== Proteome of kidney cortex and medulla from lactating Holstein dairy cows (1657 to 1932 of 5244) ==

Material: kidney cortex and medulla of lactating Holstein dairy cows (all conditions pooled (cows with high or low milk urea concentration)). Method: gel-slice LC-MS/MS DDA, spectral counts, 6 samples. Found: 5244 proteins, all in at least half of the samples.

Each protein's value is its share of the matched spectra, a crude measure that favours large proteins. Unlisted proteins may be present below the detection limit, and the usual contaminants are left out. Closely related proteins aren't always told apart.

ADP-ribosylhydrolase ARH3 (ADPRS): 0.012%; Synaptobrevin homolog YKT6 (YKT6): 0.012%; Aminopeptidase (ERAP1): 0.012%; Bleomycin hydrolase (BLMH): 0.012%; Small ribosomal subunit protein mS22 (MRPS22): 0.012%; Heteroous nuclear ribonucleoprotein H3 (HNRNPH3): 0.012%; Peptidyl-prolyl cis-trans isomerase FKBP1A (FKBP1A): 0.012%; Prolargin (PRELP): 0.012%; Mitochondrial inner membrane protein OXA1L (OXA1L): 0.012%; KRAS proto-onco, GTPase (KRAS): 0.012%; TMED4 protein (TMED4): 0.012%; Tankyrase 1 binding protein 1 (TNKS1BP1): 0.012%; Gamma-soluble NSF attachment protein (NAPG): 0.012%; Haloacid dehalogenase-like hydrolase domain-containing 5 (HDHD5): 0.012%; COP9 signalosome complex subunit 8 (COPS8): 0.012%; Peroxisomal membrane protein 2 (PXMP2): 0.012%; Epithelial cell adhesion molecule (EPCAM): 0.012%; Eukaryotic peptide chain release factor subunit 1 (ETF1): 0.012%; CDGSH iron-sulfur domain-containing protein 2 (CISD2): 0.012%; Glutaredoxin-related protein 5, mitochondrial (GLRX5): 0.012%; Epidermal growth factor receptor kinase substrate 8 (EPS8): 0.012%; Lysosome-associated membrane glycoprotein 2 (LAMP2): 0.012%; Elongation factor Ts, mitochondrial (TSFM): 0.012%.
Protein-serine/threonine kinase (PDK3): 0.012%; NAD-capped RNA hydrolase NUDT12 (NUDT12): 0.012%; Vacuolar protein sorting-associated protein 4B (VPS4B): 0.012%; Adenylosuccinate synthetase isozyme 2 (ADSS2): 0.012%; Metaxin-1 (MTX1): 0.012%; Cytochrome c oxidase subunit 1 (MT-CO1): 0.012%; Eukaryotic translation initiation factor 3 subunit G (EIF3G): 0.012%; ADP-ribose glycohydrolase MACROD1 (MACROD1): 0.012%; Tissue alpha-L-fucosidase (FUCA1): 0.012%; Programmed cell death protein 10 (PDCD10): 0.012%; Mannose-6-phosphate isomerase (MPI): 0.012%; Transmembrane protein 126A (TMEM126A): 0.012%; Adrenodoxin, mitochondrial (FDX1): 0.012%; Chloride channel protein (CLCN5): 0.012%; Glutamate--cysteine ligase regulatory subunit (GCLM): 0.012%; Rab3 GTPase-activating protein catalytic subunit (RAB3GAP1): 0.012%; Integrin alpha-2 (ITGA2): 0.012%; Pre-B-cell leukemia transcription factor-interacting protein 1 (PBXIP1): 0.012%; Coiled-coil domain containing 90B (CCDC90B): 0.012%; Kinesin-like protein (KIF3B): 0.012%; Vasodilator-stimulated phosphoprotein (VASP): 0.012%; Barttin CLCNK type accessory subunit beta (BSND): 0.012%; Vacuolar protein sorting-associated protein 18 homolog (VPS18): 0.012%.
Prelamin-A/C (LMNA): 0.012%; Active breakpoint cluster region-related protein (ABR): 0.012%; Rab GTPase-binding effector protein 2 (RABEP2): 0.012%; ADP-ribosylation factor-like protein 15 (ARL15): 0.012%; Myosin IE (MYO1E): 0.012%; Hexokinase-1 (HK1): 0.012%; Elongin-C (ELOC): 0.012%; Mitochondrial inner membrane m-AAA protease component paraplegin (SPG7): 0.012%; Protein farnesyltransferase/geranylgeranyltransferase type-1 subunit alpha (FNTA): 0.012%; COP9 signalosome subunit 7A (COPS7A): 0.012%; MYB binding protein 1a (MYBBP1A): 0.012%; long-chain-fatty-acid--CoA ligase (SLC27A6): 0.012%; Protein kinase C delta type (PRKCD): 0.012%; Chloride voltage-gated channel Ka (CLCNKA): 0.012%; Tether containing UBX domain for GLUT4 (ASPSCR1): 0.012%; Protein phosphatase 1B (PPM1B): 0.012%; Endopin 2C (Q32T06): 0.012%; NLR family member X1 (NLRX1): 0.012%; Ras-related GTP-binding protein (RRAGC): 0.012%; Elongation factor 1-beta (EEF1B): 0.012%; Golgi reassembly stacking protein 2 (GORASP2): 0.012%; Mitochondrial potassium channel (CCDC51): 0.012%; Glutamine-dependent NAD(+) synthetase (NADSYN1): 0.012%.
Ethanolamine-phosphate phospho-lyase (ETNPPL): 0.012%; Ankyrin repeat and SAM domain-containing protein 1A (ANKS1A): 0.012%; Hydroxylysine kinase (HYKK): 0.012%; Small glutamine-rich tetratricopeptide repeat-containing protein alpha (SGTA): 0.012%; Cleavage and polyadenylation specificity factor subunit 5 (NUDT21): 0.012%; Large ribosomal subunit protein uL11m (MRPL11): 0.012%; Glycine N-acyltransferase-like protein (GLYATL3): 0.012%; Thymopoietin (TMPO): 0.012%; N-alpha-acetyltransferase 15, NatA auxiliary subunit (NAA15): 0.012%; Cofilin-2 (CFL2): 0.012%; COMM domain-containing protein 7 (COMMD7): 0.012%; 5-formyltetrahydrofolate cyclo-ligase (MTHFS): 0.012%; Large ribosomal subunit protein uL14 (RPL23): 0.012%; Large ribosomal subunit protein uL5 (RPL11): 0.012%; Adenosine deaminase (ADA): 0.012%; 2',3'-cyclic-nucleotide 3'-phosphodiesterase (CNP): 0.012%; Microtubule associated protein 7 (MAP7): 0.012%; GDP-mannose pyrophosphorylase A (GMPPA): 0.012%; Tumor susceptibility 101 (TSG101): 0.012%; Mitochondrial import inner membrane translocase subunit (TIMM13): 0.012%; Large ribosomal subunit protein eL20 (RPL18A): 0.012%; Polyadenylate-binding protein (PABPC4): 0.012%; Small ribosomal subunit protein uS19 (RPS15): 0.012%.
NADH dehydrogenase [ubiquinone] iron-sulfur protein 5 (NDUFS5): 0.011%; Protein arginine N-methyltransferase 5 (PRMT5): 0.011%; Peptidyl-prolyl cis-trans isomerase FKBP3 (FKBP3): 0.011%; Single Ig and TIR domain containing (SIGIRR): 0.011%; Inositol-1-monophosphatase (IMPA2): 0.011%; RAB32, member RAS onco family (RAB32): 0.011%; Spartin (SPART): 0.011%; Alpha-N-acetylglucosaminidase (NAGLU): 0.011%; Collectrin (CLTRN): 0.011%; Protein phosphatase methylesterase 1 (PPME1): 0.011%; Transmembrane protein 65 (TMEM65): 0.011%; Profilin-2 (PFN2): 0.011%; Inositol hexakisphosphate and diphosphoinositol-pentakisphosphate kinase (PPIP5K2): 0.011%; COMM domain-containing protein 4 (COMMD4): 0.011%; ATP synthase F(0) complex subunit 8 (MT-ATP8): 0.011%; SUMO-activating enzyme subunit 2 (UBA2): 0.011%; NPL4 homolog, ubiquitin recognition factor (NPLOC4): 0.011%; Cysteine--tRNA ligase, cytoplasmic (CARS1): 0.011%; U1 small nuclear ribonucleoprotein 70 kDa (SNRNP70): 0.011%; Nidogen-1 (NID1): 0.011%; CYFIP-related Rac1 interactor B (CYRIB): 0.011%; Ragulator complex protein LAMTOR1 (LAMTOR1): 0.011%; Trafficking protein particle complex subunit 4 (TRAPPC4): 0.011%.
Protein PRRC1 (PRRC1): 0.011%; Ethanolamine-phosphate cytidylyltransferase (PCYT2): 0.011%; Dehydrogenase/reductase 7 (DHRS7): 0.011%; Eukaryotic translation initiation factor 3 subunit M (EIF3M): 0.011%; DnaJ homolog subfamily C member 3 (DNAJC3): 0.011%; AP-3 complex subunit mu-1 (AP3M1): 0.011%; IGK protein (IGK): 0.011%; 1-phosphatidylinositol 4,5-bisphosphate phosphodiesterase delta-1 (PLCD1): 0.011%; Acyl-coenzyme A thioesterase 8 (ACOT8): 0.011%; 1-phosphatidylinositol 4,5-bisphosphate phosphodiesterase gamma (PLCG2): 0.011%; Large neutral amino acids transporter small subunit 4 (SLC43A2): 0.011%; Geranylgeranyl transferase type-2 subunit alpha (RABGGTA): 0.011%; NADPH:adrenodoxin oxidoreductase, mitochondrial (FDXR): 0.011%; CDP-diacylglycerol--inositol 3-phosphatidyltransferase (CDIPT): 0.011%; m7GpppX diphosphatase (DCPS): 0.011%; non-specific serine/threonine protein kinase (DCLK1): 0.011%; Transport and Golgi organization protein 1 homolog (MIA3): 0.011%; Pitrilysin metalloproteinase 1 (PITRM1): 0.011%; Large ribosomal subunit protein eL38 (RPL38): 0.011%; Switch-associated protein 70 (SWAP70): 0.011%; MICOS complex subunit MIC13 (MICOS13): 0.011%; Serine/threonine-protein phosphatase 2A 55 kDa regulatory subunit B (PPP2R2A): 0.011%; Caspase-6 (CASP6): 0.011%.
Dystonin (DST): 0.011%; SKI2 subunit of superkiller complex (SKIC2): 0.011%; Coxsackievirus and adenovirus receptor homolog (CXADR): 0.011%; NADH dehydrogenase [ubiquinone] 1 alpha subcomplex subunit 2 (NDUFA2): 0.011%; Lysosomal alpha-glucosidase (GAA): 0.011%; TBC1 domain family member 10A (TBC1D10A): 0.011%; Osteoclast-stimulating factor 1 (OSTF1): 0.011%; Solute carrier family 22 member 7 (SLC22A7): 0.011%; Fatty acid desaturase 6 (FADS6): 0.011%; V-type proton ATPase subunit D (ATP6V1D): 0.011%; Pyridoxine-5'-phosphate oxidase (PNPO): 0.011%; Mitogen-activated protein kinase (MAPK3): 0.011%; Ceramide transfer protein (CERT1): 0.011%; Intersectin-1 (ITSN1): 0.011%; Ribosome-releasing factor 2, mitochondrial (GFM2): 0.011%; C-terminal binding protein 1 (CTBP1): 0.011%; Tyrosine-protein kinase (FRK): 0.011%; Plasminogen receptor with a C-terminal lysine (PLGRKT): 0.011%; Nuclear transport factor 2 (NUTF2): 0.011%; DnaJ homolog subfamily A member 3, mitochondrial (DNAJA3): 0.011%; Spermatogenesis-associated protein 20 (SPATA20): 0.011%; Lactadherin (MFGE8): 0.011%; Glyceraldehyde-3-phosphate dehydrogenase, testis-specific (GAPDHS): 0.011%.
Small ribosomal subunit protein eS26 (RPS26): 0.011%; Succinate dehydrogenase [ubiquinone] cytochrome b small subunit, mitochondrial (SDHD): 0.011%; Ubiquitin carboxyl-terminal hydrolase 47 (USP47): 0.011%; Transporter (SLC6A19): 0.011%; O-phosphoseryl-tRNA(Sec) selenium transferase (SEPSECS): 0.011%; Trafficking protein particle complex subunit 3 (TRAPPC3): 0.011%; Alanine--tRNA ligase (AARS2): 0.011%; Large ribosomal subunit protein mL37 (MRPL37): 0.011%; Anamorsin (CIAPIN1): 0.011%; Protein RER1 (RER1): 0.011%; Neutral amino acid transporter B(0) (SLC1A5): 0.011%; Protocadherin 1 (PCDH1): 0.011%; NAD(+) diphosphatase (NUDT13): 0.011%; RAS related (RRAS): 0.011%; Thyroid hormone receptor associated protein 3 (THRAP3): 0.011%; DENN domain containing 10 (DENND10): 0.011%; Phosphatidylinositol 5-phosphate 4-kinase type-2 gamma (PIP4K2C): 0.011%; SCY1-like protein 2 (SCYL2): 0.011%; Mitochondrial glutamate carrier 1 (SLC25A22): 0.011%; HEAT repeat-containing protein 5B (HEATR5B): 0.011%; Vacuolar protein sorting-associated protein 51 homolog (VPS51): 0.011%; Protein FAM210A (FAM210A): 0.011%; Eukaryotic translation initiation factor 3 subunit I (EIF3I): 0.011%.
Sodium/potassium-transporting ATPase subunit alpha-2 (ATP1A2): 0.011%; U1 small nuclear ribonucleoprotein A (SNRPA): 0.011%; Syntaxin-4 (STX4): 0.011%; Uveal autoantigen with coiled-coil domains and ankyrin repeats protein (UACA): 0.011%; Protoporphyrinogen oxidase (PPOX): 0.011%; Metaxin-2 (MTX2): 0.011%; Vitronectin (VTN): 0.011%; Dolichyl-diphosphooligosaccharide--protein glycosyltransferase subunit DAD1 (DAD1): 0.011%; Golgi brefeldin A resistant guanine nucleotide exchange factor 1 (GBF1): 0.011%; Proteasome subunit beta type-6 (PSMB6): 0.011%; Thiamine-triphosphatase (THTPA): 0.011%; Clathrin light chain A (CLTA): 0.011%; Large ribosomal subunit protein eL21 (RPL21): 0.011%; V-type proton ATPase subunit B, kidney isoform (ATP6V1B1): 0.011%; RNA-binding protein RO60 (RO60): 0.011%; Cadherin-1 (CDH1): 0.011%; Protein LZIC (LZIC): 0.011%; D-2-hydroxyglutarate dehydrogenase, mitochondrial (D2HGDH): 0.011%; Protein SEC13 homolog (SEC13): 0.011%; DnaJ homolog subfamily C member 11 (DNAJC11): 0.011%; Protein phosphatase 1 regulatory subunit 21 (PPP1R21): 0.01%; Sorting nexin (SNX9): 0.01%; Rho-related GTP-binding protein RhoG (RHOG): 0.01%.
Gamma-glutamylcyclotransferase (GGCT): 0.01%; Developmentally-regulated GTP-binding protein 2 (DRG2): 0.01%; COMM domain-containing protein 3 (COMMD3): 0.01%; ERO1-like protein alpha (ERO1A): 0.01%; Junctional adhesion molecule A (F11R): 0.01%; Small nuclear ribonucleoprotein-associated protein B' (SNRPB): 0.01%; Transcription elongation factor A protein 1 (TCEA1): 0.01%; DNA damage inducible 1 homolog 2 (DDI2): 0.01%; Adapter SH3BGRL (SH3BGRL): 0.01%; ADP ribosylation factor interacting protein 1 (ARFIP1): 0.01%; Heat shock protein 105 kDa (HSPH1): 0.01%; Nuclease EXOG, mitochondrial (EXOG): 0.01%; Tubulin-folding cofactor B (TBCB): 0.01%; MMS19 nucleotide excision repair protein homolog (MMS19): 0.01%; Heme A synthase COX15 (COX15): 0.01%; 5'-3' exonuclease PLD3 (PLD3): 0.01%; Thymocyte nuclear protein 1 (THYN1): 0.01%; Small ribosomal subunit protein mS27 (MRPS27): 0.01%; Protein S100-A2 (S100A2): 0.01%; Porphobilinogen deaminase (HMBS): 0.01%; Musashi RNA binding protein 2 (MSI2): 0.01%; Large ribosomal subunit protein uL29 (RPL35): 0.01%; Small ribosomal subunit protein eS21 (RPS21): 0.01%.
Methionine--tRNA ligase, mitochondrial (MARS2): 0.01%; Leucine-rich repeat-containing protein 57 (LRRC57): 0.01%; D-dopachrome decarboxylase (DDT): 0.01%; Cation-dependent mannose-6-phosphate receptor (M6PR): 0.01%; Protein argonaute-1 (AGO1): 0.01%; Peptidyl-prolyl cis-trans isomerase FKBP2 (FKBP2): 0.01%; Tubulin beta-6 chain (TUBB6): 0.01%; DNA repair protein RAD50 (RAD50): 0.01%; Myotrophin (MTPN): 0.01%; Phosphomannomutase 2 (PMM2): 0.01%; Phytanoyl-CoA dioxygenase domain-containing protein 1 (PHYHD1): 0.01%; DnaJ homolog subfamily A member 1 (DNAJA1): 0.01%; Agrin (AGRN): 0.01%; Golgin A2 (GOLGA2): 0.01%; SAP domain-containing ribonucleoprotein (CIP29): 0.01%; Tripeptidyl-peptidase 2 (TPP2): 0.01%; CXXC motif containing zinc binding protein (CZIB): 0.01%; Lipid droplet-regulating VLDL assembly factor AUP1 (AUP1): 0.01%; Alpha-ketoglutarate dehydrogenase component 4 (KGD4): 0.01%; Inorganic pyrophosphatase (PPA1): 0.01%; Large ribosomal subunit protein mL44 (MRPL44): 0.01%; Protein-glutamine gamma-glutamyltransferase 2 (TGM2): 0.01%; Charged multivesicular body protein 2A (CHMP2A): 0.01%.
Vacuolar protein sorting-associated protein 53 homolog (VPS53): 0.01%; LRP chaperone MESD (MESD): 0.01%; NADH dehydrogenase [ubiquinone] 1 alpha subcomplex subunit 5 (NDUFA5): 0.01%; Glycylpeptide N-tetradecanoyltransferase 1 (NMT1): 0.01%; Exocyst complex component 2 (EXOC2): 0.01%; Mitochondrial intermediate peptidase (MIPEP): 0.01%; Palmitoyl-protein thioesterase ABHD10, mitochondrial (ABHD10): 0.01%; protein-histidine N-methyltransferase (SETD3): 0.01%; CD81 antigen (CD81): 0.01%; F-BAR domain only protein 2 (FCHO2): 0.01%; Regulator of microtubule dynamics protein 1 (RMDN1): 0.01%; Lysophospholipid acyltransferase 5 (LPCAT3): 0.01%; TBC1 domain family member 17 (TBC1D17): 0.01%; 6-phosphofructo-2-kinase/fructose-2,6-bisphosphatase 2 (PFKFB2): 0.01%; BRI3 binding protein (BRI3BP): 0.01%; 26S proteasome non-ATPase regulatory subunit 9 (PSMD9): 0.01%; Volume-regulated anion channel subunit LRRC8D (LRRC8D): 0.01%; Ubiquitin-conjugating enzyme E2 K (UBE2K): 0.01%; Palmitoyl-protein thioesterase 1 (PPT1): 0.01%; N(4)-(Beta-N-acetylglucosaminyl)-L-asparaginase (AGA): 0.01%; Elongator complex protein 3 (ELP3): 0.01%; Peptidyl-prolyl cis-trans isomerase-like 1 (PPIL1): 0.0099%; Biotinidase (BTD): 0.0099%.